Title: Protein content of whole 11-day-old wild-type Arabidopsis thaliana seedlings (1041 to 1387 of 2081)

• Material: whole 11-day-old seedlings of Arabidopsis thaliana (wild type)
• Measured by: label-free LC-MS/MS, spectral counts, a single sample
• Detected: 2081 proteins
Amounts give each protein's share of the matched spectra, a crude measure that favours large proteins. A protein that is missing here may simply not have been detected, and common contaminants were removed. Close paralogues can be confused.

EMB3003 (Dihydrolipoyllysine-residue acetyltransferase component 5 of pyruvate dehydrogenase complex, chloroplastic): 0.031%; PNSL5 (Photosynthetic NDH subunit of lumenal location 5, chloroplastic): 0.031%; CYP19-3 (Peptidyl-prolyl cis-trans isomerase CYP19-3): 0.031%; FKBP65 (Peptidyl-prolyl cis-trans isomerase FKBP65): 0.031%; GAMMACA3 (Gamma carbonic anhydrase 3, mitochondrial): 0.031%; AXX17_At1g23540 (Phospho-2-dehydro-3-deoxyheptonate aldolase): 0.031%; RPS3AB (Small ribosomal subunit protein eS1y): 0.031%; AN1_LOCUS4362 (AB hydrolase-1 domain-containing protein): 0.031%; CPN60B3 (Chaperonin 60 subunit beta 3, chloroplastic): 0.031%; GRF5 (14-3-3-like protein GF14 upsilon): 0.031%; IMDH3 (3-isopropylmalate dehydrogenase 3, chloroplastic): 0.031%; IMDH2 (3-isopropylmalate dehydrogenase 2, chloroplastic): 0.031%; GRXS17 (Monothiol glutaredoxin-S17): 0.031%; AXX17_At3g19090 (HON4): 0.031%; AXX17_At3g08310 (Elongation factor P (EF-P) family protein): 0.031%; At3g60450 (Phosphoglycerate mutase family protein): 0.031%; PRS4 (Ribose-phosphate pyrophosphokinase 4): 0.031%; SAL1 (3'(2'),5'-bisphosphate nucleotidase 1): 0.031%; G6PD5 (Glucose-6-phosphate 1-dehydrogenase 5, cytoplasmic): 0.031%; TL20.3 (Thylakoid lumenal protein TL20.3, chloroplastic): 0.031%; YCF54 (Protein YCF54, chloroplastic): 0.031%; At5g48480 (Uncharacterized protein At5g48480): 0.031%; RCCR (Red chlorophyll catabolite reductase, chloroplastic): 0.031%; ARL8A (ADP-ribosylation factor-like protein 8a): 0.031%; PVA11 (Vesicle-associated protein 1-1): 0.031%; ASPG1 (Protein ASPARTIC PROTEASE IN GUARD CELL 1): 0.031%; AOC2 (Allene oxide cyclase 2, chloroplastic): 0.031%; ARD3 (Acireductone dioxygenase 3): 0.031%; At4g15545 (Uncharacterized protein At4g15545): 0.031%; RPN7 (26S proteasome non-ATPase regulatory subunit 6 homolog): 0.031%.
At3g13860 (Chaperonin CPN60-like 2, mitochondrial): 0.031%; UBP6 (Ubiquitin carboxyl-terminal hydrolase 6): 0.031%; FIB2 (rRNA 2'-O-methyltransferase fibrillarin 2): 0.031%; At3g58140 (Phenylalanine--tRNA ligase, chloroplastic/mitochondrial): 0.031%; MIC60 (MICOS complex subunit MIC60, mitochondrial): 0.031%; KDSA1 (2-dehydro-3-deoxyphosphooctonate aldolase 1): 0.031%; TMN9 (Transmembrane 9 superfamily member 9): 0.031%; At5g44380 (Berberine bridge enzyme-like 24): 0.031%; PKP1 (Plastidial pyruvate kinase 1, chloroplastic): 0.031%; ECT2 (YTH domain-containing protein ECT2): 0.031%; T1N6.22 (T1N6.22 protein): 0.031%; NUDT3 (Nudix hydrolase 3): 0.031%; BAG7 (BAG family molecular chaperone regulator 7): 0.031%; PER42 (Peroxidase 42): 0.031%; SYP71 (Syntaxin-71): 0.031%; GSTL2 (Glutathione S-transferase L2, chloroplastic): 0.031%; At5g10160 (3-hydroxyacyl-[acyl-carrier-protein] dehydratase): 0.031%; PMD2 (Peroxisomal and mitochondrial division factor 2): 0.031%; At3g04600 (Tryptophan--tRNA ligase, cytoplasmic): 0.031%; At4g39280 (Phenylalanine--tRNA ligase alpha subunit, cytoplasmic): 0.031%; ENODL2 (Early nodulin-like protein 2): 0.031%; MBD10 (Methyl-CpG-binding domain-containing protein 10): 0.031%; BXL7 (Probable beta-D-xylosidase 7): 0.031%; ACT1 (Actin-1): 0.027%; IMPA4 (Importin subunit alpha-4): 0.027%; SPDSYN1 (Spermidine synthase 1): 0.027%; RPL13D (Large ribosomal subunit protein eL13x): 0.027%; At1g29850 (Uncharacterized protein): 0.027%; At2g32520 (Alpha/beta-Hydrolases superfamily protein): 0.027%; Y14 (RNA-binding protein Y14): 0.027%.
AHB2 (Anaerobic nitrite reductase AHB2): 0.027%; AAC2 (ADP,ATP carrier protein 2, mitochondrial): 0.027%; TUBA5 (Tubulin alpha-5 chain): 0.027%; MS2 (5-methyltetrahydropteroyltriglutamate--homocysteine methyltransferase 2): 0.027%; SKU5 (Monocopper oxidase-like protein SKU5): 0.027%; SYNC1 (Asparagine--tRNA ligase, cytoplasmic 1): 0.027%; ALDH7B4 (Aldehyde dehydrogenase family 7 member B4): 0.027%; VIK (Serine/threonine-protein kinase VIK): 0.027%; CDI (Protein CDI): 0.027%; SCPL26 (Serine carboxypeptidase-like 26): 0.027%; GLB1 (Nitrogen regulatory protein P-II homolog): 0.027%; SBT1.8 (Subtilisin-like protease SBT1.8): 0.027%; At1g54220 (Dihydrolipoyllysine-residue acetyltransferase component 3 of pyruvate dehydrogenase complex, mitochondrial): 0.027%; At1g09640 (Probable elongation factor 1-gamma 1): 0.027%; At4g28440 (Uncharacterized protein At4g28440): 0.027%; PSAT2 (Phosphoserine aminotransferase 2, chloroplastic): 0.027%; CHLI2 (Magnesium-chelatase subunit ChlI-2, chloroplastic): 0.027%; MDH2 (Malate dehydrogenase 2, cytoplasmic): 0.027%; WEB1 (Protein WEAK CHLOROPLAST MOVEMENT UNDER BLUE LIGHT 1): 0.027%; GRXS15 (Monothiol glutaredoxin-S15, mitochondrial): 0.027%; At2g30930 (Expressed protein): 0.027%; At3g02730 (Thioredoxin F1, chloroplastic): 0.027%; RPL18B (Large ribosomal subunit protein eL18y): 0.027%; PPL1 (PsbP-like protein 1, chloroplastic): 0.027%; psbE (Cytochrome b559 subunit alpha): 0.027%; RPS9 (Small ribosomal subunit protein uS9c): 0.027%; RPL18 (Large ribosomal subunit protein uL18c): 0.027%; PSB27-1 (Photosystem II repair protein PSB27-H1, chloroplastic): 0.027%; At3g12260 (NADH dehydrogenase [ubiquinone] 1 alpha subcomplex subunit 6): 0.027%; HSBP (Heat shock factor-binding protein): 0.027%.
QCR6-1 (Cytochrome b-c1 complex subunit 6-1, mitochondrial): 0.027%; MSR4 (Peptide methionine sulfoxide reductase A4, chloroplastic): 0.027%; RPS30A (Small ribosomal subunit protein eS30z/eS30y/eS30x): 0.027%; RPL24B (Large ribosomal subunit protein eL24y): 0.027%; AT2S2 (2S seed storage protein 2): 0.027%; CPN10-2 (10 kDa chaperonin 2, chloroplastic): 0.027%; RPS27A (Small ribosomal subunit protein eS27z): 0.027%; RPS19A (Small ribosomal subunit protein eS19z): 0.027%; At2g18110 (Elongation factor 1-delta 2): 0.027%; RPL32B (Large ribosomal subunit protein eL32y): 0.027%; RPL5A (Large ribosomal subunit protein uL18z): 0.027%; RPS2B (Small ribosomal subunit protein uS5y/uS5u/uS5v): 0.027%; LIL3.1 (Light-harvesting complex-like protein 3 isotype 1, chloroplastic): 0.027%; PIP2-1 (Aquaporin PIP2-1): 0.027%; VPS29 (Vacuolar protein sorting-associated protein 29): 0.027%; RPL21 (Large ribosomal subunit protein bL21c): 0.027%; rpl14 (Large ribosomal subunit protein uL14c): 0.027%; PGRL1A (PGR5-like protein 1A, chloroplastic): 0.027%; At2g40600 (Appr-1-p processing enzyme family protein): 0.027%; CLPR3 (ATP-dependent Clp protease proteolytic subunit-related protein 3, chloroplastic): 0.027%; T23J7.130 (Aldose 1-epimerase): 0.027%; UBC35 (Ubiquitin-conjugating enzyme E2 35): 0.027%; ML3 (MD-2-related lipid-recognition protein 3): 0.027%; RAD52-2 (DNA repair RAD52-like protein 2, chloroplastic): 0.027%; RPL29 (Large ribosomal subunit protein uL29c): 0.027%; FRO1 (NADH dehydrogenase [ubiquinone] iron-sulfur protein 4, mitochondrial): 0.027%; NEET (CDGSH iron-sulfur domain-containing protein NEET): 0.027%; SCP2 (Sterol carrier protein 2): 0.027%; At5g42850 (Thioredoxin-like protein Clot): 0.027%; SMT1 (Cycloartenol-C-24-methyltransferase): 0.027%.
SSL9 (Protein STRICTOSIDINE SYNTHASE-LIKE 9): 0.027%; PCNA (Proliferating cellular nuclear antigen 1): 0.027%; VTI11 (Vesicle transport v-SNARE 11): 0.027%; RPS23A (Small ribosomal subunit protein uS12z): 0.027%; VEP1 (3-oxo-Delta(4,5)-steroid 5-beta-reductase): 0.027%; NAP1;3 (Nucleosome assembly protein 1;3): 0.027%; FKBP16-4 (Peptidyl-prolyl cis-trans isomerase FKBP16-4, chloroplastic): 0.027%; RBP47A (Polyadenylate-binding protein RBP47A): 0.027%; CYT1 (Mannose-1-phosphate guanylyltransferase 1): 0.027%; PPD1 (PsbP domain-containing protein 1, chloroplastic): 0.027%; PPDK (Pyruvate, phosphate dikinase 1, chloroplastic): 0.027%; BAM3 (Beta-amylase 3, chloroplastic): 0.027%; MVD1 (Diphosphomevalonate decarboxylase MVD1, peroxisomal): 0.027%; HO1 (Heme oxygenase 1, chloroplastic): 0.027%; CYP28 (Peptidyl-prolyl cis-trans isomerase CYP28, chloroplastic): 0.027%; OEP37 (Outer envelope pore protein 37, chloroplastic): 0.027%; At1g60420 (Probable nucleoredoxin 1): 0.027%; ChiC (Class V chitinase): 0.027%; DEGP2 (Protease Do-like 2, chloroplastic): 0.027%; AXX17_At1g69300 ((thale cress) hypothetical protein): 0.027%; RD19A (Cysteine protease RD19A): 0.027%; GSH2 (Glutathione synthetase, chloroplastic): 0.027%; At5g08100 (Isoaspartyl peptidase/L-asparaginase 1): 0.027%; TIF3D1 (Eukaryotic translation initiation factor 3 subunit D): 0.027%; TL17 (Thylakoid lumenal 17.4 kDa protein, chloroplastic): 0.027%; PPD5 (PsbP domain-containing protein 5, chloroplastic): 0.027%; At3g26720 (Alpha-mannosidase At3g26720): 0.027%; PDS (15-cis-phytoene desaturase, chloroplastic/chromoplastic): 0.027%; SCPL34 (Serine carboxypeptidase-like 34): 0.027%; LTA3 (Dihydrolipoyllysine-residue acetyltransferase component 1 of pyruvate dehydrogenase complex, mitochondrial): 0.027%.
At4g34450 (Coatomer subunit gamma): 0.027%; CURT1A (Protein CURVATURE THYLAKOID 1A, chloroplastic): 0.027%; FLK (Flowering locus K homology domain): 0.027%; CP33 (RNA-binding protein CP33, chloroplastic): 0.027%; RBG7 (Glycine-rich RNA-binding protein 7): 0.027%; At3g17020 ((thale cress) hypothetical protein): 0.027%; At3g15090 ((thale cress) hypothetical protein): 0.027%; C24_LOCUS6935 (Uncharacterized protein): 0.027%; C24_LOCUS8676 (Uncharacterized protein): 0.027%; C24_LOCUS14275 (Uncharacterized protein): 0.027%; C24_LOCUS18764 (Enoyl reductase (ER) domain-containing protein): 0.027%; AT9943_LOCUS815 (Multiple inositol polyphosphate phosphatase 1): 0.027%; AT9943_LOCUS8484 (pyruvate dehydrogenase (acetyl-transferring)): 0.027%; AT9943_LOCUS17657 ((thale cress) hypothetical protein): 0.027%; PTAC5 (Protein disulfide isomerase pTAC5, chloroplastic): 0.027%; AXX17_At4g29890 (glucose-6-phosphate 1-epimerase): 0.027%; At5g58490 (NAD-dependent epimerase/dehydratase domain-containing protein): 0.027%; AXX17_At5g23480 (SLH domain-containing protein): 0.027%; At5g19140 ((thale cress) hypothetical protein): 0.027%; CRD (12S seed storage protein CRD): 0.027%; F15G16.210 (Eukaryotic aspartyl protease family protein): 0.027%; RABD2B (Ras-related protein RABD2b): 0.027%; BXL1 (Beta-D-xylosidase 1): 0.027%; MAM1 (Methylthioalkylmalate synthase 1, chloroplastic): 0.027%; JAL20 (Jacalin-related lectin 20): 0.027%; SOT17 (Cytosolic sulfotransferase 17): 0.027%; EIF4A3 (Eukaryotic initiation factor 4A-III homolog): 0.027%; BFRUCT4 (Acid beta-fructofuranosidase 4, vacuolar): 0.027%; DDI1 (Protein DNA-DAMAGE INDUCIBLE 1): 0.027%; At3g28290 (UPF0496 protein At3g28290): 0.027%.
CP29A (29 kDa ribonucleoprotein, chloroplastic): 0.027%; At5g47840 (Adenylate kinase 2, chloroplastic): 0.027%; MAP65-1 (65-kDa microtubule-associated protein 1): 0.027%; GAMMACAL1 (Gamma carbonic anhydrase-like 1, mitochondrial): 0.027%; AGAL1 (Alpha-galactosidase 1): 0.027%; WHY3 (Single-stranded DNA-binding protein WHY3, chloroplastic): 0.027%; PEX14 (Peroxisomal membrane protein PEX14): 0.027%; AGP31 (Non-classical arabinogalactan protein 31): 0.027%; BCAT4 (Methionine aminotransferase BCAT4): 0.027%; HACL (2-hydroxyacyl-CoA lyase): 0.027%; BPA1 (Binding partner of ACD11 1): 0.027%; TOL1 (TOM1-like protein 1): 0.027%; VHA-d2 (V-type proton ATPase subunit d2): 0.027%; UBP1C (Oligouridylate-binding protein 1C): 0.027%; DEGP8 (Protease Do-like 8, chloroplastic): 0.027%; FSD2 (Superoxide dismutase [Fe] 2, chloroplastic): 0.027%; BOB1 (Protein BOBBER 1): 0.027%; PPD6 (PsbP domain-containing protein 6, chloroplastic): 0.027%; NCA1 (Protein NCA1): 0.027%; CGR2 (Probable pectin methylesterase CGR2): 0.027%; GLPK (Glycerol kinase): 0.027%; At3g02880 (Probable inactive receptor kinase At3g02880): 0.027%; PNSB1 (Photosynthetic NDH subunit of subcomplex B 1, chloroplastic): 0.027%; SDRA (Short-chain dehydrogenase/reductase SDRA): 0.027%; FIP1 (GEM-like protein 1): 0.027%; CSY3 (Citrate synthase 3, peroxisomal): 0.027%; At2g02050 (NADH dehydrogenase [ubiquinone] 1 beta subcomplex subunit 7): 0.027%; GSL-OH (Probable 2-oxoacid dependent dioxygenase): 0.027%; EMB3004 (Bifunctional 3-dehydroquinate dehydratase/shikimate dehydrogenase, chloroplastic): 0.027%; AGD9 (Probable ADP-ribosylation factor GTPase-activating protein AGD9): 0.027%.
At1g21670 ((thale cress) hypothetical protein): 0.027%; ATX1 (Copper transport protein ATX1): 0.027%; At1g06690 (Uncharacterized oxidoreductase At1g06690, chloroplastic): 0.027%; RPS20 (Small ribosomal subunit protein bS20c): 0.027%; WLIM1 (LIM domain-containing protein WLIM1): 0.027%; IMPL1 (Phosphatase IMPL1, chloroplastic): 0.027%; BCA5 (Beta carbonic anhydrase 5, chloroplastic): 0.027%; CSP3 (Cold shock domain-containing protein 3): 0.027%; RPS10B (Small ribosomal subunit protein eS10y): 0.027%; GSDA (Guanosine deaminase): 0.027%; RPN5A (26S proteasome non-ATPase regulatory subunit 12 homolog A): 0.027%; AMY3 (Alpha-amylase 3, chloroplastic): 0.027%; F24K9.12 (Putative cell division related protein): 0.027%; LA1 (La protein 1): 0.027%; ORP3C (Oxysterol-binding protein-related protein 3C): 0.027%; MRF3 (MA3 DOMAIN-CONTAINING TRANSLATION REGULATORY FACTOR 3): 0.027%; At5g47190 (Large ribosomal subunit protein bL19cy): 0.027%; At5g39410 (Probable mitochondrial saccharopine dehydrogenase-like oxidoreductase At5g39410): 0.027%; At3g12050 (Uncharacterized protein At3g12050): 0.027%; GRXS16 (Bifunctional monothiol glutaredoxin-S16, chloroplastic): 0.027%; RHIP1 (RGS1-HXK1-interacting protein 1): 0.027%; OSCA3.1 (Hyperosmolality-gated Ca2+ permeable channel 3.1): 0.027%; At5g09620 (Gb|AAD14519.1): 0.022%; SS1 (Starch synthase 1, chloroplastic/amyloplastic): 0.022%; SKL1 (Probable inactive shikimate kinase like 1, chloroplastic): 0.022%; At1g32220 (Uncharacterized protein At1g32220, chloroplastic): 0.022%; G6PD2 (Glucose-6-phosphate 1-dehydrogenase 2, chloroplastic): 0.022%; ADF3 (Actin-depolymerizing factor 3): 0.022%; MSRB5 (Peptide methionine sulfoxide reductase B5): 0.022%; RD21C (Probable cysteine protease RD21C): 0.022%.
OTU5 (OVARIAN TUMOR DOMAIN-containing deubiquitinating enzyme 5): 0.022%; MOS11 (Protein MODIFIER OF SNC1 11): 0.022%; OTU2 (OVARIAN TUMOR DOMAIN-containing deubiquitinating enzyme 2): 0.022%; ERDJ3B (DnaJ protein ERDJ3B): 0.022%; At5g01750 (Protein LURP-one-related 15): 0.022%; SSL8 (Protein STRICTOSIDINE SYNTHASE-LIKE 8): 0.022%; At5g10920 (Argininosuccinate lyase, chloroplastic): 0.022%; PSA3 (Photosystem I assembly factor PSA3, chloroplastic): 0.022%; GWD1 (Alpha-glucan water dikinase 1, chloroplastic): 0.022%; NAGK (Acetylglutamate kinase, chloroplastic): 0.022%; FKBP13 (Peptidyl-prolyl cis-trans isomerase FKBP13, chloroplastic): 0.022%; PAT (Bifunctional aspartate aminotransferase and glutamate/aspartate-prephenate aminotransferase): 0.022%; NAD-ME1 (NAD-dependent malic enzyme 1, mitochondrial): 0.022%; MBF1A (Multiprotein-bridging factor 1a): 0.022%; IGMT5 (Indole glucosinolate O-methyltransferase 5): 0.022%; IVD (Isovaleryl-CoA dehydrogenase, mitochondrial): 0.022%; OST3B (Probable dolichyl-diphosphooligosaccharide--protein glycosyltransferase subunit 3B): 0.022%; PFP-ALPHA1 (Pyrophosphate--fructose 6-phosphate 1-phosphotransferase subunit alpha 1): 0.022%; GSTU16 (Glutathione S-transferase U16): 0.022%; NRP1 (Nodulin-related protein 1): 0.022%; AGD6 (Probable ADP-ribosylation factor GTPase-activating protein AGD6): 0.022%; RPS10C (Small ribosomal subunit protein eS10x): 0.022%; BIP1 (Heat shock 70 kDa protein BIP1): 0.022%; PGD1 (6-phosphogluconate dehydrogenase, decarboxylating 1, chloroplastic): 0.022%; BCCP1 (Biotin carboxyl carrier protein of acetyl-CoA carboxylase 1, chloroplastic): 0.022%; At1g33040 (Nascent polypeptide-associated complex subunit alpha-like protein 5): 0.022%; FKBP12 (Peptidyl-prolyl cis-trans isomerase FKBP12): 0.022%; At2g33845 (Expressed protein): 0.022%; HEME1 (Uroporphyrinogen decarboxylase 1, chloroplastic): 0.022%; WPP2 (WPP domain-containing protein 2): 0.022%.
CP31B (RNA-binding protein CP31B, chloroplastic): 0.022%; HLB1 (Protein HLB1): 0.022%; At5g53850 (Probable bifunctional methylthioribulose-1-phosphate dehydratase/enolase-phosphatase E1): 0.022%; CLPP6 (ATP-dependent Clp protease proteolytic subunit 6, chloroplastic): 0.022%; RPP3B (Large ribosomal subunit protein P3y): 0.022%; RPL27 (Large ribosomal subunit protein bL27c): 0.022%; GASA6 (Gibberellin-regulated protein 6): 0.022%; At2g45180 (At2g45180): 0.022%; CYTB5-B (Cytochrome b5 isoform B): 0.022%; COX5B-2 (Cytochrome c oxidase subunit 5b-2, mitochondrial): 0.022%; PSAE1 (Photosystem I reaction center subunit IV A, chloroplastic): 0.022%; SAHH2 (Adenosylhomocysteinase 2): 0.022%; At5g37990 (Probable S-adenosylmethionine-dependent methyltransferase At5g37990): 0.022%; SKP1A (SKP1-like protein 1A): 0.022%; STR11 (Rhodanese-like domain-containing protein 11, chloroplastic): 0.022%; YMF19 (ATP synthase protein YMF19): 0.022%; At2g44310 ((thale cress) hypothetical protein): 0.022%; RPS6A (Small ribosomal subunit protein eS6z): 0.022%; LHCB4.1 (Chlorophyll a-b binding protein CP29.1, chloroplastic): 0.022%; PER22 (Peroxidase 22): 0.022%; T20H2.2 (T20H2.2 protein): 0.022%; RPL28C (Large ribosomal subunit protein eL28y): 0.022%; RANBP1B (Ran-binding protein 1 homolog b): 0.022%; SCPL29 (Serine carboxypeptidase-like 29): 0.022%; AXX17_At4g34080 (Uncharacterized protein): 0.022%; C24_LOCUS16545 (snRNP core protein D2): 0.022%; rps12-A (Small ribosomal subunit protein uS12cz/uS12cy): 0.022%; At2g35810 (Ureidoglycolate hydrolase): 0.022%; SOUL-1 (SOUL heme-binding family protein): 0.022%; At1g08880 (Probable histone H2AXa): 0.022%.
CYN (Cyanate hydratase): 0.022%; RPL28 (Large ribosomal subunit protein bL28c): 0.022%; VHA-G2 (V-type proton ATPase subunit G2): 0.022%; HEL (Hevein-like preproprotein): 0.022%; HTR4 (Histone H3.3): 0.022%; CLPP2 (ATP-dependent Clp protease proteolytic subunit 2, mitochondrial): 0.022%; At2g39960 (Signal peptidase complex subunit 2): 0.022%; At5g64460 (Phosphoglycerate mutase-like protein 1): 0.022%; SVR3 (Putative elongation factor TypA-like SVR3, chloroplastic): 0.022%; At1g58270 (MATH domain-containing protein): 0.022%; At1g71950 (Inhibitor I9 domain-containing protein): 0.022%; At2g21385 (Uncharacterized protein): 0.022%; AT9943_LOCUS960 ((thale cress) hypothetical protein): 0.022%; AT9943_LOCUS613 ((thale cress) hypothetical protein): 0.022%; AT9943_LOCUS5059 ((thale cress) hypothetical protein): 0.022%; AT9943_LOCUS8433 ((thale cress) hypothetical protein): 0.022%; AT9943_LOCUS19327 ((thale cress) hypothetical protein): 0.022%; CCP1 (AT2G34560 protein): 0.022%; DCD (Bifunctional D-cysteine desulfhydrase/1-aminocyclopropane-1-carboxylate deaminase, mitochondrial): 0.022%; SDR4 (Short-chain dehydrogenase reductase 4): 0.022%; EIF(ISO)4E (Eukaryotic translation initiation factor isoform 4E): 0.022%; UREG (Urease accessory protein G): 0.022%; PYR4 (Dihydroorotase, mitochondrial): 0.022%; At2g44920 (Thylakoid lumenal 15 kDa protein 1, chloroplastic): 0.022%; EMB1027 (Arginine--tRNA ligase, chloroplastic/mitochondrial): 0.022%; EIF4E1 (Eukaryotic translation initiation factor 4E-1): 0.022%; RPN8A (26S proteasome non-ATPase regulatory subunit 7 homolog A): 0.022%; PBD2 (Proteasome subunit beta type-2-B): 0.022%; STR9 (Rhodanese-like domain-containing protein 9, chloroplastic): 0.022%; RPN13 (26S proteasome regulatory subunit RPN13): 0.022%.
TIF3C1 (Eukaryotic translation initiation factor 3 subunit C): 0.022%; VSP1 (Vegetative storage protein 1): 0.022%; ISU1 (Iron-sulfur cluster assembly protein 1): 0.022%; C24_LOCUS24044 (RRM domain-containing protein): 0.022%; C24_LOCUS20762 (Uncharacterized protein): 0.022%; C24_LOCUS5671 (Signal recognition particle subunit SRP72): 0.022%; At3g60810 ((thale cress) hypothetical protein): 0.022%; FTSH1 (ATP-dependent zinc metalloprotease FTSH 1, chloroplastic): 0.022%; RPS3B (Small ribosomal subunit protein uS3y): 0.022%; SHM2 (Serine hydroxymethyltransferase 2, mitochondrial): 0.022%; CYOP (Probable cytosolic oligopeptidase A): 0.022%; RH37 (DEAD-box ATP-dependent RNA helicase 37): 0.022%; CAT1 (Catalase-1): 0.022%; PER16 (Peroxidase 16): 0.022%; PAE11 (Pectin acetylesterase 11): 0.022%; ACLA-1 (ATP-citrate synthase alpha chain protein 1): 0.022%; RPS11C (Small ribosomal subunit protein uS17x): 0.022%.